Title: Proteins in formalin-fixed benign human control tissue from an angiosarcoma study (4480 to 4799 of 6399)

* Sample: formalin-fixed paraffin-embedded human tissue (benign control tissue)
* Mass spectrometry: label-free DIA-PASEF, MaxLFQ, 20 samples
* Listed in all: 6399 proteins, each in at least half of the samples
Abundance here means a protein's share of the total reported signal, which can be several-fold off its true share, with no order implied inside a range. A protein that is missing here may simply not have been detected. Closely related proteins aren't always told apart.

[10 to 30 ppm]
gene,name
ABCB10,"ATP-binding cassette sub-family B member 10, mitochondrial"
ABCB8,Mitochondrial potassium channel ATP-binding subunit
ACOX3,Peroxisomal acyl-coenzyme A oxidase 3
ACSF2,"Medium-chain acyl-CoA ligase ACSF2, mitochondrial"
ACSS3,"Acyl-CoA synthetase short-chain family member 3, mitochondrial"
ADAM9,Disintegrin and metalloproteinase domain-containing protein 9
ADGRA2,Adhesion G protein-coupled receptor A2
ADGRL4,Adhesion G protein-coupled receptor L4
AKAP8L,A-kinase anchor protein 8-like
ALG11,"GDP-Man:Man(3)GlcNAc(2)-PP-Dol alpha-1,2-mannosyltransferase"
AMOTL1,Angiomotin-like protein 1
AMZ2,Archaemetzincin-2
ANKRD44,Serine/threonine-protein phosphatase 6 regulatory ankyrin repeat subunit B
APOBEC3C,DNA dC->dU-editing enzyme APOBEC-3C
APOBR,Apolipoprotein B receptor
APOM,Apolipoprotein M
ARFIP2,Arfaptin-2
ARHGAP31,Rho GTPase-activating protein 31
ARHGEF40,Rho guanine nucleotide exchange factor 40
ARRDC1,Arrestin domain-containing protein 1
ARSA,Arylsulfatase A
ATG4B,Cysteine protease ATG4B
ATRX,Transcriptional regulator ATRX
ATXN2,Ataxin-2
AUP1,Lipid droplet-regulating VLDL assembly factor AUP1
AVL9,Late secretory pathway protein AVL9 homolog
B3GAT3,Galactosylgalactosylxylosylprotein 3-beta-glucuronosyltransferase 3
BAG1,BAG family molecular chaperone regulator 1
BAG5,BAG family molecular chaperone regulator 5
BCAS2,Pre-mRNA-splicing factor SPF27
BCHE,Cholinesterase
BRAT1,Integrator complex assembly factor BRAT1
BRK1,Protein BRICK1
C6orf47,Uncharacterized protein C6orf47
CARMIL1,F-actin-uncapping protein LRRC16A
CASKIN2,Caskin-2
CC2D1B,Coiled-coil and C2 domain-containing protein 1B
CCDC102A,Coiled-coil domain-containing protein 102A
CCNK,Cyclin-K
CDC27,Cell division cycle protein 27 homolog
CDC42BPA,Serine/threonine-protein kinase MRCK alpha
CDK12,Cyclin-dependent kinase 12
CDK5,Cyclin-dependent kinase 5
CEMIP2,Cell surface hyaluronidase CEMIP2
CENPB,Major centromere autoantigen B
CENPV,Centromere protein V
CHIT1,Chitotriosidase-1
CHLSN,Protein cholesin
CHPF2,Chondroitin sulfate glucuronyltransferase
CIAO2A,Cytosolic iron-sulfur assembly component 2A
CIAO3,Cytosolic iron-sulfur assembly component 3
CLN5,Bis(monoacylglycero)phosphate synthase CLN5
CNOT9,CCR4-NOT transcription complex subunit 9
CPXM2,Inactive carboxypeptidase-like protein X2
CPZ,Carboxypeptidase Z
CSF1R,Macrophage colony-stimulating factor 1 receptor
CSNK1E,Casein kinase I isoform epsilon
CSTF2T,Cleavage stimulation factor subunit 2 tau variant
CYFIP2,Cytoplasmic FMR1-interacting protein 2
CYP1B1,Cytochrome P450 1B1
DAGLB,Diacylglycerol lipase-beta
DDR2,Discoidin domain-containing receptor 2
DDX60,Probable ATP-dependent RNA helicase DDX60
DECR2,"Peroxisomal 2,4-dienoyl-CoA reductase [(3E)-enoyl-CoA-producing]"
DENND3,DENN domain-containing protein 3
DENND4B,DENN domain-containing protein 4B
DEPTOR,DEP domain-containing mTOR-interacting protein
DHCR24,Delta(24)-sterol reductase
DHX57,Putative ATP-dependent RNA helicase DHX57
DHX8,ATP-dependent RNA helicase DHX8
DIP2A,Disco-interacting protein 2 homolog A
DNAJB6,DnaJ homolog subfamily B member 6
DOCK10,Dedicator of cytokinesis protein 10
DSC3,Desmocollin-3
DUS3L,tRNA-dihydrouridine(47) synthase [NAD(P)(+)]-like
EEF2K,Eukaryotic elongation factor 2 kinase
EFHD1,EF-hand domain-containing protein D1
EFNB1,Ephrin-B1
ENO3,Beta-enolase
ENPP2,Autotaxin
EPHB3,Ephrin type-B receptor 3
ERLEC1,Endoplasmic reticulum lectin 1
EXOSC6,Exosome complex component MTR3
F11,Coagulation factor XI
FAM91A1,Protein FAM91A1
FBXO3,F-box only protein 3
FGD4,"FYVE, RhoGEF and PH domain-containing protein 4"
FGD5,"FYVE, RhoGEF and PH domain-containing protein 5"
FMO3,Flavin-containing monooxygenase 3
FRG1,Protein FRG1
FUCA2,Plasma alpha-L-fucosidase
GALC,Galactocerebrosidase
GALNT7,N-acetylgalactosaminyltransferase 7
GASK1B,Golgi-associated kinase 1B
GDAP1,Ganglioside-induced differentiation-associated protein 1
GFOD1,Glucose-fructose oxidoreductase domain-containing protein 1
GFOD2,Glucose-fructose oxidoreductase domain-containing protein 2
GNE,Bifunctional UDP-N-acetylglucosamine 2-epimerase/N-acetylmannosamine kinase
GPR89A/GPR89B,Golgi pH regulator A
GSK3A,Glycogen synthase kinase-3 alpha
GTF3C5,General transcription factor 3C polypeptide 5
H1-1,Histone H1.1
HABP4,Intracellular hyaluronan-binding protein 4
HAX1,HCLS1-associated protein X-1
HEATR3,HEAT repeat-containing protein 3
HIP1R,Huntingtin-interacting protein 1-related protein
HMG20A,High mobility group protein 20A
HSD3B7,3 beta-hydroxysteroid dehydrogenase type 7
HSPA13,Heat shock 70 kDa protein 13
HSPA4L,Heat shock 70 kDa protein 4L
IDI1,Isopentenyl-diphosphate Delta-isomerase 1
IGFBP2,Insulin-like growth factor-binding protein 2
IGHV3-64,Immunoglobulin heavy variable 3-64
IGKV1-39/IGKV1D-39,Immunoglobulin kappa variable 1-39
IGSF8,Immunoglobulin superfamily member 8
INPP5A,Inositol polyphosphate-5-phosphatase A
INSR,Insulin receptor
INTS10,Integrator complex subunit 10
INTS5,Integrator complex subunit 5
INTS6,Integrator complex subunit 6
ITGA4,Integrin alpha-4
ITGAX,Integrin alpha-X
ITPKB,Inositol-trisphosphate 3-kinase B
ITPRIP,"Inositol 1,4,5-trisphosphate receptor-interacting protein"
KCTD21,BTB/POZ domain-containing protein KCTD21
KDM3B,Lysine-specific demethylase 3B
KHDRBS3,"KH domain-containing, RNA-binding, signal transduction-associated protein 3"
KIAA1671,Uncharacterized protein KIAA1671
KIDINS220,Kinase D-interacting substrate of 220 kDa
KIF13A,Kinesin-like protein KIF13A
LAMTOR2,Ragulator complex protein LAMTOR2
LEO1,RNA polymerase-associated protein LEO1
LPAR1,Lysophosphatidic acid receptor 1
LPIN2,Phosphatidate phosphatase LPIN2
LRWD1,Leucine-rich repeat and WD repeat-containing protein 1
LUC7L,Putative RNA-binding protein Luc7-like 1
MAPKAPK3,MAP kinase-activated protein kinase 3
MBD2,Methyl-CpG-binding domain protein 2
MCEE,"Methylmalonyl-CoA epimerase, mitochondrial"
MDP1,Magnesium-dependent phosphatase 1
MED23,Mediator of RNA polymerase II transcription subunit 23
METTL13,eEF1A lysine and N-terminal methyltransferase
MFF,Mitochondrial fission factor
MIDEAS,Mitotic deacetylase-associated SANT domain protein
MINK1,Misshapen-like kinase 1
MIOS,GATOR2 complex protein MIOS
MLF2,Myeloid leukemia factor 2
MMAA,"Methylmalonic aciduria type A protein, mitochondrial"
MMP23B,Matrix metalloproteinase-23
MORF4L2,Mortality factor 4-like protein 2
MPEG1,Macrophage-expressed gene 1 protein
MROH1,Maestro heat-like repeat-containing protein family member 1
MRPL40,Large ribosomal subunit protein mL40
MRPL48,Large ribosomal subunit protein mL48
MRPS11,Small ribosomal subunit protein uS11m
MRPS12,Small ribosomal subunit protein uS12m
MRPS14,Small ribosomal subunit protein uS14m
MSRB2,"Methionine-R-sulfoxide reductase B2, mitochondrial"
MTFR1L,Mitochondrial fission regulator 1-like
MVB12A,Multivesicular body subunit 12A
MVK,Mevalonate kinase
MYL4,Myosin light chain 4
NAAA,N-acylethanolamine-hydrolyzing acid amidase
NAB2,NGFI-A-binding protein 2
NACC1,Nucleus accumbens-associated protein 1
NAV1,Neuron navigator 1
NCOR2,Nuclear receptor corepressor 2
NDUFAF3,NADH dehydrogenase [ubiquinone] 1 alpha subcomplex assembly factor 3
NGLY1,Peptide-N(4)-(N-acetyl-beta-glucosaminyl)asparagine amidase
NIFK,MKI67 FHA domain-interacting nucleolar phosphoprotein
NKRF,NF-kappa-B-repressing factor
NLE1,Notchless protein homolog 1
NOC2L,Nucleolar complex protein 2 homolog
NOTCH2,Neurogenic locus notch homolog protein 2
NOTCH3,Neurogenic locus notch homolog protein 3
NPL,N-acetylneuraminate lyase
NUDT19,Acyl-coenzyme A diphosphatase NUDT19
NUP35,Nucleoporin NUP35
NUP43,Nucleoporin Nup43
NUP62,Nuclear pore glycoprotein p62
OARD1,ADP-ribose glycohydrolase OARD1
ODR4,Protein odr-4 homolog
OSBPL11,Oxysterol-binding protein-related protein 11
OTUD4,OTU domain-containing protein 4
PANK2,"Pantothenate kinase 2, mitochondrial"
PBRM1,Protein polybromo-1
PCM1,Pericentriolar material 1 protein
PDCL,Phosducin-like protein
PDE2A,"cGMP-dependent 3',5'-cyclic phosphodiesterase"
PDPK1,3-phosphoinositide-dependent protein kinase 1
PEAK1,Inactive tyrosine-protein kinase PEAK1
PEX11B,Peroxisomal membrane protein 11B
PEX14,Peroxisomal membrane protein PEX14
PHC2,Polyhomeotic-like protein 2
PHF14,PHD finger protein 14
PHLDB2,Pleckstrin homology-like domain family B member 2
PHRF1,PHD and RING finger domain-containing protein 1
PIP,Prolactin-inducible protein
PLA2G4A,Cytosolic phospholipase A2
PLCB1,"1-phosphatidylinositol 4,5-bisphosphate phosphodiesterase beta-1"
PLEKHA1,Pleckstrin homology domain-containing family A member 1
PLEKHA5,Pleckstrin homology domain-containing family A member 5
PLEKHM2,Pleckstrin homology domain-containing family M member 2
PNPLA8,Calcium-independent phospholipase A2-gamma
POP4,Ribonuclease P protein subunit p29
PPIL4,Peptidyl-prolyl cis-trans isomerase-like 4
PPP2R5C,Serine/threonine-protein phosphatase 2A 56 kDa regulatory subunit gamma isoform
PQBP1,Polyglutamine-binding protein 1
PRKAB2,5'-AMP-activated protein kinase subunit beta-2
PRKCB,Protein kinase C beta type
PSTPIP1,Proline-serine-threonine phosphatase-interacting protein 1
PTDSS1,Phosphatidylserine synthase 1
PTPRS,Receptor-type tyrosine-protein phosphatase S
PUM1,Pumilio homolog 1
RAB28,Ras-related protein Rab-28
RAB29,Ras-related protein Rab-7L1
RAB2B,Ras-related protein Rab-2B
RABGAP1,Rab GTPase-activating protein 1
RANBP10,Ran-binding protein 10
RASA1,Ras GTPase-activating protein 1
RASA3,Ras GTPase-activating protein 3
RBM33,RNA-binding protein 33
RCL1,RNA 3'-terminal phosphate cyclase-like protein
RELCH,RAB11-binding protein RELCH
RGN,Regucalcin
RGS10,Regulator of G-protein signaling 10
RILPL1,RILP-like protein 1
RMND1,Required for meiotic nuclear division protein 1 homolog
RNF14,E3 ubiquitin-protein ligase RNF14
RPF1,Ribosome production factor 1
RPRD2,Regulation of nuclear pre-mRNA domain-containing protein 2
RPTOR,Regulatory-associated protein of mTOR
RRM2,Ribonucleoside-diphosphate reductase subunit M2
RSF1,Remodeling and spacing factor 1
RTN4IP1,"NAD(P)H oxidoreductase RTN4IP1, mitochondrial"
RWDD4,RWD domain-containing protein 4
S100A7,Protein S100-A7
SAP30BP,SAP30-binding protein
SARM1,NAD(+) hydrolase SARM1
SASH1,SAM and SH3 domain-containing protein 1
SCAF4,SR-related and CTD-associated factor 4
SDK1,Protein sidekick-1
SELENON,Selenoprotein N
SENP3,Sentrin-specific protease 3
SERPINB12,Serpin B12
SERPINE1,Plasminogen activator inhibitor 1
SERPINE2,Glia-derived nexin
SHBG,Sex hormone-binding globulin
SIAE,Sialate O-acetylesterase
SIL1,Nucleotide exchange factor SIL1
SLC16A1,Monocarboxylate transporter 1
SLC38A10,Solute carrier family 38 member 10
SLC4A1AP,Kanadaptin
SLC4A2,Anion exchange protein 2
SLIT3,Slit homolog 3 protein
SMG8,Nonsense-mediated mRNA decay factor SMG8
SMN1,Survival motor neuron protein
SNRPC,U1 small nuclear ribonucleoprotein C
SNX21,Sorting nexin-21
SNX29,Sorting nexin-29
SNX33,Sorting nexin-33
SPP2,Secreted phosphoprotein 24
SRPK1,SRSF protein kinase 1
STK3,Serine/threonine-protein kinase 3
STX6,Syntaxin-6
SUDS3,Sin3 histone deacetylase corepressor complex component SDS3
SULT1A3/SULT1A4,Sulfotransferase 1A3
TAPT1,Transmembrane anterior posterior transformation protein 1 homolog
TASOR,Protein TASOR
TBC1D10B,TBC1 domain family member 10B
THEMIS2,Protein THEMIS2
THSD4,Thrombospondin type-1 domain-containing protein 4
TIMM23,Mitochondrial import inner membrane translocase subunit Tim23
TIMMDC1,"Complex I assembly factor TIMMDC1, mitochondrial"
TMED8,Protein TMED8
TMEM14C,Transmembrane protein 14C
TMEM160,Transmembrane protein 160
TMEM201,Transmembrane protein 201
TMEM97,Sigma intracellular receptor 2
TMF1,TATA element modulatory factor
TMUB1,Transmembrane and ubiquitin-like domain-containing protein 1
TNFSF13,Tumor necrosis factor ligand superfamily member 13
TPBG,Trophoblast glycoprotein
TPD52,Tumor protein D52
TPRKB,EKC/KEOPS complex subunit TPRKB
TRAPPC9,Trafficking protein particle complex subunit 9
TRIM4,E3 ubiquitin-protein ligase TRIM4
TRIM65,E3 ubiquitin-protein ligase TRIM65
TRMT1,tRNA (guanine(26)-N(2))-dimethyltransferase
TRMT61A,tRNA (adenine(58)-N(1))-methyltransferase catalytic subunit TRMT61A
TRPM4,Transient receptor potential cation channel subfamily M member 4
TSC2,Tuberin
TTC9C,Tetratricopeptide repeat protein 9C
TUBGCP4,Gamma-tubulin complex component 4
TXNIP,Thioredoxin-interacting protein
UBAC2,Ubiquitin-associated domain-containing protein 2
UBE2L6,Ubiquitin/ISG15-conjugating enzyme E2 L6
UBL4A,Ubiquitin-like protein 4A
UBR5,E3 ubiquitin-protein ligase UBR5
UBR7,Putative E3 ubiquitin-protein ligase UBR7
UCK2,Uridine-cytidine kinase 2
USF2,Upstream stimulatory factor 2
USP4,Ubiquitin carboxyl-terminal hydrolase 4
UTP11,Probable U3 small nucleolar RNA-associated protein 11
UTP14A,U3 small nucleolar RNA-associated protein 14 homolog A
UTP25,U3 small nucleolar RNA-associated protein 25 homolog
VCAM1,Vascular cell adhesion protein 1
VPS50,Syndetin
WAC,WW domain-containing adapter protein with coiled-coil
WDR45B,WD repeat domain phosphoinositide-interacting protein 3
WDR46,WD repeat-containing protein 46
WDR7,WD repeat-containing protein 7
WIPF2,WAS/WASL-interacting protein family member 2
XPO6,Exportin-6
YEATS4,YEATS domain-containing protein 4
YIPF3,Protein YIPF3
ZFP91,E3 ubiquitin-protein ligase ZFP91
ZHX2,Zinc fingers and homeoboxes protein 2
ZNF622,Cytoplasmic 60S subunit biogenesis factor ZNF622
ZZEF1,Zinc finger ZZ-type and EF-hand domain-containing protein 1